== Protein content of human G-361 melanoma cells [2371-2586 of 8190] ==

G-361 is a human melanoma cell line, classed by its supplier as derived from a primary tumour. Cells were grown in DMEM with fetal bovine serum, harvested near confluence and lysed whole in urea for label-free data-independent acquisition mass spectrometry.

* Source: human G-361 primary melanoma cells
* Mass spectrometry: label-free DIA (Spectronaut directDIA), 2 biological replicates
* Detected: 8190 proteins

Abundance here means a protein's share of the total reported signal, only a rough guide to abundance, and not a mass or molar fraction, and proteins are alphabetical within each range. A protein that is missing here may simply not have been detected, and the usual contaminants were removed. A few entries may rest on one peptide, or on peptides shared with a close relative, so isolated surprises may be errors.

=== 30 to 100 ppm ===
* ACSS1
* ADD1
* AGAP3
* ALDOC
* ANK2
* AP1S1
* AP2A2
* APOBEC3C
* ARAP1
* ARFGAP3
* ARHGEF6
* ARL2
* ASB6
* ASB9
* ATM
* ATP2C1
* BAZ1B
* BET1L
* BRD4
* CARD16
* CARHSP1
* CBFB
* CC2D1A
* CCDC134
* CCDC47
* CCS
* CD47
* CD81
* CDC16
* CDK9
* CEPT1
* CLIP2
* CNPY3
* COPS2
* COPS3
* COPS7B
* CORO7
* COX19
* CPD
* CPSF1
* CPSF3
* CRYAB
* CSNK1A1
* CTDP1
* CTPS2
* CUL3
* CYP27A1
* DCAF13
* DDX54
* DHRS4
* DIP2B
* DLGAP4
* DNAJC19
* DPP9
* DR1
* DUSP12
* EEF1A2
* EPB41L1
* EPS15
* EXOSC7
* FBXO7
* GABARAPL2
* GATD1
* GCSH
* GFUS
* GLG1
* GMPR
* GPAT4
* GPX8
* GSDMD
* GSK3B
* GTF2B
* GTF3C4
* GYPC
* HBS1L
* HEXIM1
* IGF2R
* KDM1B
* KYAT3
* LARP4
* LSM6
* LYAR
* MAGEC1
* MAGT1
* MCM5
* MEF2D
* MIX23
* MPC2
* MRE11
* MRI1
* MRPL44
* MRPL55
* MRPL9
* MRPS15
* MRPS24
* MRPS31
* MRPS35
* MT-ATP8
* MTHFS
* MTX2
* MVD
* MYCBP
* NAB2
* NAGLU
* NCK1
* NDRG3
* NES
* NFS1
* NMD3
* NMNAT1
* NPAS2
* NRDC
* NTPCR
* NUCB2
* NUDT19
* NUP153
* NUP85
* NXT2
* OGA
* PAF1
* PDE4D
* PDLIM3
* PDS5B
* PELO
* PGPEP1
* PHF6
* PICALM
* PMM1
* POLDIP3
* POLR2C
* PPFIA1
* PPIE
* PPP1R8
* PPP2CA
* PRCC
* PRPF38A
* PSMG2
* PTGR3
* PTPRF
* PYM1
* QSOX2
* RAB3A
* RAP2A
* RBFOX2
* RCL1
* RDH11
* REEP5
* RGPD1/RGPD2
* RIMOC1
* RNASET2
* RPL7L1
* RRAGA
* RRAGC
* RRAS
* RRM1
* SCO2
* SEC24A
* SEPTIN6
* SH3BP1
* SHFL
* SHPRH
* SLC16A6
* SLC1A5
* SLC35A4
* SMARCA4
* SNAPIN
* SNX4
* SP100
* SPARC
* SPTLC1
* SRP54
* SRPK2
* SRPRA
* SRSF4
* SSU72
* STAM
* STARD3NL
* STK26
* STRN
* SYAP1
* SYNM
* TAMM41
* TANGO2
* THOC1
* THOC3
* THUMPD3
* TMBIM1
* TMEM214
* TMSB4X
* TNFAIP2
* TNS3
* TPM1
* TRIR
* TRMT1L
* TRMT2A
* TRMT6
* TSC22D4
* TXN2
* UBXN4
* UCK1
* UFC1
* UFL1
* USP9X
* UTP6
* UTRN
* VAMP7
* VPS45
* VPS53
* WASF2
* WDR74
* XPC
* YARS2
* YIPF6
* YME1L1
* YTHDF2
* ZMPSTE24